Canis lupus Sodium/potassium-transporting ATPase subunit alpha-1 (ATP1A1)

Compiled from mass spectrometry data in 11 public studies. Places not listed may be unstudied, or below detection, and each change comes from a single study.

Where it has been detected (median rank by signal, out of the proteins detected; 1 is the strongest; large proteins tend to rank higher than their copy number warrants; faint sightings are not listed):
- MDCK cells (Canis lupus familiaris with Influenza A virus): #60 of 1300 (1 study)
- SI-6 cells (Canis lupus familiaris with Influenza A virus): #62 of 1300 (1 study)
- mammary tumor: #150 of 2000 (1 study)
- endothelial colony-forming cells: #410 of 7200 (1 study)
- MDCK cells: #180 of 740 (1 study)
- mammary gland stroma: #96 of 160 (1 study)

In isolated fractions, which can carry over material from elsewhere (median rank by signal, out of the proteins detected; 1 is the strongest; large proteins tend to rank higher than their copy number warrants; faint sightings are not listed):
- ileum, mucus: #27 of 3100 (1 study)
- cecum, mucus: #27 of 2700 (1 study)
- proximal colon, mucus: #37 of 3200 (1 study)
- distal colon, mucus: #47 of 3600 (1 study)
- jejunum, mucus: #48 of 3500 (1 study)
- cerebrospinal fluid, extracellular vesicles: #33 of 1300 (1 study)
- duodenum, mucus: #55 of 3300 (1 study)
- dog uterine stromal cells, extracellular vesicles: #77 of 2200 (1 study)
- MDCK cells, extracellular vesicles: #62 of 680 (2 studies, 37 to 86)
- cerebrospinal fluid, SEC fraction 4: #150 of 1100 (1 study)

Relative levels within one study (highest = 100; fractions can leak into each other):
- fractions of cerebrospinal fluid: extracellular vesicles 100, SEC fraction 4 8, SEC fraction 5 1, depleted of abundant proteins 1, down to whole 1

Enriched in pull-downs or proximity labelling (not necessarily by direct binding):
- claudin 12 pull-down vs GFP alone, in anti-GFP pull-downs from MDCK-C7 cells expressing tagged human claudins or GFP: 2.1× (n=4)

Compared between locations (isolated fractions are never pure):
- SEC fraction 3 (EV-enriched) vs intact CSF, in pooled cerebrospinal fluid from dogs: 680× higher (n=3)
- SEC fraction 3 vs SEC fraction 4, in pooled cerebrospinal fluid from dogs: 5.7× higher (n=3)
- SEC fraction 3 vs SEC fraction 5, in pooled cerebrospinal fluid from dogs: 59× higher (n=3)